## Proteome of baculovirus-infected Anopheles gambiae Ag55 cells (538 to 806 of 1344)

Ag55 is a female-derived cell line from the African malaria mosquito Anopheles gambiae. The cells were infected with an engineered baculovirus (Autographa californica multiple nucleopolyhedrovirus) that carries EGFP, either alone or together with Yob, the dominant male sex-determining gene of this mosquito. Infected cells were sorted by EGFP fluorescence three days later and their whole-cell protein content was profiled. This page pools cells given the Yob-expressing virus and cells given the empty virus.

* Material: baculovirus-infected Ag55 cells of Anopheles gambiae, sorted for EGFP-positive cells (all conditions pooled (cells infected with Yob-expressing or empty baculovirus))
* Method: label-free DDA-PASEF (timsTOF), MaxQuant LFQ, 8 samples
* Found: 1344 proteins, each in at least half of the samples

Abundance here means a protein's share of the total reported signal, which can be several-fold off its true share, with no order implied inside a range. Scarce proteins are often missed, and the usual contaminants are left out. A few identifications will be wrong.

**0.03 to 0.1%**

| id | description |
| --- | --- |
| ABCC14 | ATP-binding cassette transporter (ABC transporter) family C me |
| Actincytosk |  |
| AGAP000005-PA | high mobility group protein B1 |
| AGAP000008-PA | DnaJ (Hsp40) homolog subfamily A member 1 |
| AGAP000044-PA | thioredoxin domain-containing protein |
| AGAP000271-PA |  |
| AGAP000300-PA | Bifunctional pyrimidine biosynthesis protein (PyrABCN) |
| AGAP000325-PB | lysyl-tRNA synthetase, class II |
| AGAP000549-PA | 2-oxoisovalerate dehydrogenase E2 component (dihydrolipoyl transacylase) |
| AGAP000561-PA | kinesin family member 5 |
| AGAP000767-PA | membrane-associated progesterone receptor component 2 |
| AGAP000794-PC | NADH dehydrogenase (ubiquinone) Fe-S protein 2 |
| AGAP000927-PA | myosin regulatory light chain, invertebrate |
| AGAP000941-PA |  |
| AGAP001103-PA | mitogen-activated protein kinase kinase 1 |
| AGAP001177-PA | Ca2+-triggered coelenterazine-binding protein 1 |
| AGAP001256-PA | 3-phosphoadenosine 5-phosphosulfate synthase |
| AGAP001306-PA | actin related protein 2/3 complex, subunit 4 |
| AGAP001335-PA | dynein light chain LC8-type |
| AGAP001380-PA | translation initiation factor 6 |
| AGAP001381-PA | laminin, beta 1 |
| AGAP001421-PA | replication factor A1 |
| AGAP001512-PA | glutamate--cysteine ligase catalytic subunit |
| AGAP001685-PA | nuclear pore complex protein Nup107 |
| AGAP001749-PA | Stromal cell-derived factor 2 |
| AGAP001754-PA | nucleoprotein TPR |
| AGAP001759-PA | protein transport protein SEC23 |
| AGAP001957-PA | phosphatidylinositol transfer protein, beta |
| AGAP002107-PA | calcyclin binding protein |
| AGAP002136-PA |  |
| AGAP002192-PA | isocitrate dehydrogenase (NAD+) |
| AGAP002500-PA | monothiol glutaredoxin |
| AGAP002549-PA | nicalin homolog |
| AGAP002627-PA | S-formylglutathione hydrolase |
| AGAP002653-PA | phenylalanyl-tRNA synthetase alpha chain |
| AGAP002782-PA | nuclear autoantigenic sperm protein |
| AGAP002788-PA | MICOS complex subunit |
| AGAP002858-PC | Sodium/potassium-transporting ATPase subunit alpha |
| AGAP003077-PB | glutamyl aminopeptidase |
| AGAP003136-PA | 2-oxoisovalerate dehydrogenase E1 component, alpha subunit |
| AGAP003168-PA | Isocitrate dehydrogenase |
| AGAP003219-PA |  |
| AGAP003220-PA |  |
| AGAP003228-PA | histone acetyltransferase type B subunit 2 |
| AGAP003398-PF | nucleosome-remodeling factor 38 kDa subunit |
| AGAP003408-PA | aldose reductase |
| AGAP003521-PA | alpha-2-macroglobulin receptor-associated protein |
| AGAP003549-PA |  |
| AGAP003553-PA | Transmembrane emp24 protein transport domain containing 9 |
| AGAP003560-PA | UDP-glucose:glycoprotein glucosyltransferase |
| AGAP003612-PA |  |
| AGAP003647-PA |  |
| AGAP003711-PD | V-type H+-transporting ATPase subunit I |
| AGAP003785-PD | glucose dehydrogenase (acceptor) |
| AGAP003789-PA | flotillin |
| AGAP003860-PC | proline dehydrogenase |
| AGAP003903-PA | Required for meiotic nuclear division 1 homolog (S. cerevisiae) |
| AGAP004096-PB | Serine/threonine-protein phosphatase 2A 56 kDa regulatory subunit epsilon |
| AGAP004151-PA | protein phosphatase 5 |
| AGAP004196-PA |  |
| AGAP004407-PA | lectin, mannose-binding 2 |
| AGAP004437-PD | Glycerol-3-phosphate dehydrogenase |
| AGAP004443-PB | glycogen synthase kinase 3 beta |
| AGAP004459-PB | ubiquitin-like 1-activating enzyme E1 A |
| AGAP004533-PA | cathepsin B |
| AGAP004625-PB | cortactin |
| AGAP004742-PA | Pyruvate carboxylase |
| AGAP004793-PA | ornithine--oxo-acid transaminase |
| AGAP005109-PA | MICOS complex subunit MIC13 |
| AGAP005124-PD | aldehyde dehydrogenase |
| AGAP005149-PA | H/ACA ribonucleoprotein complex subunit 3 |
| AGAP005538-PA | translin |
| AGAP005723-PA | adenine phosphoribosyltransferase |
| AGAP005820-PA |  |
| AGAP005860-PA | phosphoglucomutase |
| AGAP006141-PB | Capping protein (actin filament) muscle Z-line, alpha 1 |
| AGAP006171-PA | protein phosphatase |
| AGAP006205-PA | ribosome biogenesis ATPase |
| AGAP006456-PA | NADH dehydrogenase (ubiquinone) Fe-S protein 3 |
| AGAP006529-PA | All-trans and 9-cis |
| AGAP006532-PA | UDPglucose 6-dehydrogenase |
| AGAP006616-PA | Presequence protease, mitochondrial |
| AGAP006688-PA | signal recognition particle receptor subunit beta |
| AGAP006745-PA |  |
| AGAP006818-PA | ribonucleoside-diphosphate reductase subunit M2 |
| AGAP006942-PA | Importin-4 |
| AGAP007206-PA |  |
| AGAP007215-PA | phosphoacetylglucosamine mutase |
| AGAP007218-PA | eukaryotic translation initiation factor 2, subunit 2 beta |
| AGAP007244 | Ribosome biogenesis protein WDR12 homolog |
| AGAP007258-PA | aconitate hydratase 1 / homoaconitase |
| AGAP007299-PA |  |
| AGAP007593-PB | glycerol-3-phosphate dehydrogenase (NAD+) |
| AGAP007618-PA |  |
| AGAP007653-PA | mitochondrial folate transporter/carrier |
| AGAP007926-PA |  |
| AGAP008044-PA | programmed cell death 8 (apoptosis-inducing factor) |
| AGAP008303-PA | splicing factor, arginine/serine-rich 7 |
| AGAP008375-PA | Mannose-P-dolichol utilization defect 1 protein homolog |
| AGAP008499-PA | mitochondrial transcription factor A |
| AGAP008719-PA | S-phase kinase-associated protein 1 |
| AGAP008849-PA | D-3-phosphoglycerate dehydrogenase |
| AGAP008898-PA | mitochondrial ATPase inhibitor |
| AGAP008907-PA | carnitine O-palmitoyltransferase 2 |
| AGAP009135-PA | ATP-dependent RNA helicase DDX6/DHH1 |
| AGAP009161-PA | deoxyribose-phosphate aldolase |
| AGAP009204 | Eukaryotic translation initiation factor 3 subunit H |
| AGAP009224-PD |  |
| AGAP009234-PA | elongation factor Ts, mitochondrial |
| AGAP009439-PA | membrane protein GNA1220 |
| AGAP009633-PA | 3-oxoacyl-(acyl-carrier protein) reductase fabG2 |
| AGAP009652-PA | NADH dehydrogenase (ubiquinone) 1 alpha subcomplex 13 |
| AGAP009746-PA | RuvB-like protein 2 |
| AGAP009834-PA | COP9 signalosome subunit 4 |
| AGAP009901-PA | diphosphoinositol-polyphosphate diphosphatase |
| AGAP009929-PB | exportin-1 |
| AGAP009973-PA | ATP-dependent metalloprotease |
| AGAP010276-PB | pyruvate dehydrogenase kinase |
| AGAP010310-PA | eukaryotic peptide chain release factor subunit |
| AGAP010451-PA | Lon-like ATP-dependent protease |
| AGAP010464-PA | NADH dehydrogenase (ubiquinone) 1 alpha/beta subcomplex 1 |
| AGAP010606-PA | mitochondrial import inner membrane translocase subunit Tim8 B |
| AGAP010624-PA | Developmentally regulated GTP-binding protein |
| AGAP010698-PA | U3 small nucleolar RNA-associated protein 5 |
| AGAP010711-PA | exportin-2 |
| AGAP010739-PA | Glucose-6-phosphate 1-dehydrogenase |
| AGAP010870-PA | solute carrier family 27 (fatty acid transporter), member 1/4 |
| AGAP010957-PA | calmodulin |
| AGAP011166-PA | Serine/threonine-protein phosphatase |
| AGAP011286-PA | optic atrophy protein 1 |
| AGAP011363-PA | Ras-related protein Rab-6A |
| AGAP011446-PA | far upstream element-binding protein |
| AGAP011472-PA | Leucine-rich repeat-containing protein 47 |
| AGAP011531-PA | Selenium-binding protein 2 |
| AGAP011551-PA | protein transport protein SEC31 |
| AGAP011751-PA | Sorting nexin-33 |
| AGAP011834-PA | mitochondrial trans-2-enoyl-CoA reductase |
| AGAP012045-PA | ATP-dependent RNA helicase DDX5/DBP2 |
| AGAP012072-PA | lactoylglutathione lyase |
| AGAP012248-PA | ubiquitin carboxyl-terminal hydrolase 5/13 |
| AGAP012364-PA |  |
| AGAP012380-PA | small nuclear ribonucleoprotein D3 |
| AGAP012800-PA |  |
| AGAP013092-PA | cytochrome c oxidase subunit VIb polypeptide 1 |
| AGAP028093-PA |  |
| AGAP029574-PA |  |
| AIMP1 | aminoacyl tRNA synthase complex-interacting multifunctional prote |
| AIMP2 | aminoacyl tRNA synthase complex-interacting multifunctional pro |
| AIMP3 | aminoacyl tRNA synthase complex-interacting multifunctional protei |
| alpha-Adaptin | AP-2 complex subunit alpha |
| COEAE5G | carboxylesterase |
| eIF1 | Eukaryotic translation initiation factor eIF1 |
| eIF3-S9 | Eukaryotic translation initiation factor 3 subunit B |
| GRX1 | glutaredoxin |
| LANB2 | laminin gamma 1 |
| NADH_b5_red | NADH-cytochrome b5 reductase |
| RpL3 | 60S ribosomal protein L3 |
| RpL5 | 60S ribosomal protein L5 |
| RpS29 | 40S ribosomal protein S29 |
| Syb | synaptobrevin |
| TEP2 | thioester-containing protein 2 |
| TRX2 | thioredoxin |
| twf | Twinfilin |

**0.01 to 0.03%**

| gene or accession | protein name |
| --- | --- |
| AGAP000022-PA | amino acid transporter protein |
| AGAP000106-PA | Ubiquinone biosynthesis monooxygenase COQ6, mitochondrial |
| AGAP000170-PA | NADH dehydrogenase (ubiquinone) Fe-S protein 7 |
| AGAP000403-PA |  |
| AGAP000414-PA | prostaglandin reductase 1 |
| AGAP000656-PA | Polypeptide N-acetylgalactosaminyltransferase |
| AGAP000662-PC | forkhead box protein K |
| AGAP000708-PA | phosphorylase kinase alpha/beta subunit |
| AGAP000792-PA | Adenosylhomocysteinase |
| AGAP000891-PA | phosphatidylinositide phosphatase SAC1 |
| AGAP000949-PA | transmembrane emp24 domain-containing protein 3 precursor |
| AGAP000954-PD | phosphoribosyl pyrophosphate synthetase-associated protein 2 |
| AGAP000994-PA | lysosomal Pro-X carboxypeptidase |
| AGAP001135-PA | DNA replication licensing factor MCM3 |
| AGAP001307-PA | ubiquitin fusion degradation protein 1 |
| AGAP001341-PA | bleomycin hydrolase |
| AGAP001490-PA | 26S proteasome non-ATPase regulatory subunit 5 |
| AGAP001712-PA | actin related protein 2/3 complex, subunit 3 |
| AGAP001914-PA | cell division cycle protein 37 |
| AGAP002170-PA | NADH dehydrogenase (ubiquinone) flavoprotein 2 |
| AGAP002219-PA |  |
| AGAP002284-PA | peptide alpha-N-acetyltransferase |
| AGAP002378-PA | Adenylosuccinate lyase |
| AGAP002396-PA | dolichyl-diphosphooligosaccharide--protein glycosyltransferase |
| AGAP002472-PA | DNA damage-binding protein 1 |
| AGAP002541-PC |  |
| AGAP002892-PA | heterogeneous nuclear ribonucleoprotein F/H |
| AGAP002906-PA | Uncharacterized aarF domain-containing protein kinase 4 |
| AGAP002982-PA | E3 SUMO-protein ligase RanBP2 |
| AGAP003016-PA | mesencephalic astrocyte-derived neurotrophic factor homolog |
| AGAP003023-PB | syntaxin-binding protein 1 |
| AGAP003052-PA | small glutamine-rich tetratricopeptide repeat-containing protein alpha |
| AGAP003118-PA | SWI/SNF related, matrix associated, actin dependent regulator of chromatin |
| AGAP003154-PA | Transcription elongation factor B polypeptide 2 |
| AGAP003183-PA | protein transport protein SEC13 |
| AGAP003230-PA | poly (ADP-ribose) polymerase |
| AGAP003296-PA | LETM1 and EF-hand domain-containing protein 1, mitochondrial precursor |
| AGAP003397-PA | Similar to ATP-dependent RNA helicase dbp5 |
| AGAP003476-PA | protein BCP1 |
| AGAP003883-PA | peptidyl-tRNA hydrolase, PTH2 family |
| AGAP003898-PA |  |
| AGAP004335-PB | filamin |
| AGAP004408-PA | DNA replication licensing factor MCM5 |
| AGAP004418-PA |  |
| AGAP004532-PA | 3-ketoacyl-CoA reductase |
| AGAP004765-PA | ATP-dependent RNA helicase DDX1 |
| AGAP004882-PA | transmembrane 9 superfamily member 3 |
| AGAP004956-PA | DNA replication licensing factor MCM4 |
| AGAP005015-PA | heterogeneous nuclear ribonucleoprotein K |
| AGAP005117-PA | polyadenylate-binding protein 2 |
| AGAP005127-PA | RNA-binding protein 15 |
| AGAP005291-PA |  |
| AGAP005305-PA |  |
| AGAP005641-PA |  |
| AGAP005800-PA | DNA replication licensing factor MCM7 |
| AGAP005856-PA | nodal modulator 2 |
| AGAP005883-PA | coiled-coil domain-containing protein 6 |
| AGAP005929-PA | pyridoxine kinase |
| AGAP006360-PB | glutamate synthase (NADPH/NADH) |
| AGAP006569-PA | acetyl-CoA synthetase |
| AGAP006729-PA | Ester hydrolase C11orf54 |
| AGAP006783-PA | GDPmannose 4,6-dehydratase |
| AGAP006935-PB |  |
| AGAP007531-PA | 2-oxoisovalerate dehydrogenase E1 component, beta subunit |
| AGAP007565-PB | chaperone DnaJ protein |
| AGAP007589-PA | glucosyl/glucuronosyl transferases |
| AGAP007603-PA |  |
| AGAP007864-PC | F-actin capping protein subunit beta |
| AGAP007920-PA | glucuronosyltransferase |
| AGAP007977-PA | Fas-associated factor |
| AGAP008267-PA | Ran GTPase-activating protein 1 |
| AGAP008332-PA | replication factor A2 |
| AGAP008753-PA | Barrier-to-autointegration factor B |
| AGAP008770-PA |  |
| AGAP008867-PA | regucalcin protein |
| AGAP009202-PA | selenoprotein T |
| AGAP009255-PA | Sorting nexin-2 |
| AGAP009737 | Elongation factor G, mitochondrial |
| AGAP009839-PA | Phosphatase 1 regulatory subunit 7 |
| AGAP009919-PA | transmembrane 9 superfamily member 2/4 |
| AGAP009921-PB | importin subunit beta-1 |
| AGAP009945-PA | dihydrodiol dehydrogenase / D-xylose 1-dehydrogenase (NADP) |
| AGAP009970-PA | Cullin-associated NEDD8-dissociated protein 1 |
| AGAP010010-PA | oligosaccharyltransferase complex subunit gamma |
| AGAP010212-PA | prefoldin subunit 1 |
| AGAP010228-PA | 3-methylcrotonyl-CoA carboxylase alpha subunit |
| AGAP010234-PA | microsomal triglyceride transfer protein large subunit |
| AGAP010440-PA | Small nuclear ribonucleoprotein E |
| AGAP011130-PA | NADH dehydrogenase (ubiquinone) 1 alpha subcomplex 10 |
| AGAP011140-PA | Protein canopy homolog 3 |
| AGAP011149-PA | pre-mRNA-splicing factor ATP-dependent RNA helicase DHX15/PRP43 |
| AGAP011438-PA | casein kinase II subunit beta |
| AGAP011535-PA | transcription elongation factor B, polypeptide 1 |
| AGAP011546-PB |  |
| AGAP011842-PA | signal peptidase complex subunit 2 |
| AGAP012126-PA | lysophospholipase II |
| AGAP029372-PA |  |
| COEAE2E | carboxylesterase alpha esterase |
| GSTE5 | glutathione S-transferase epsilon class 5 |
| GSTU1 | glutathione S-transferase unclassified 1 |
| lig | protein lingerer |
| LRIM26 | leucine-rich immune protein (Coil-less) |
| RpL26 | 60S ribosomal protein L26 |
| RpL36 | 60S ribosomal protein L36 |
| SLC25A11 | mitochondrial 2-oxoglutarate/malate transporter (solute carri |
| Vamp7 | Vesicle-associated membrane protein 7 |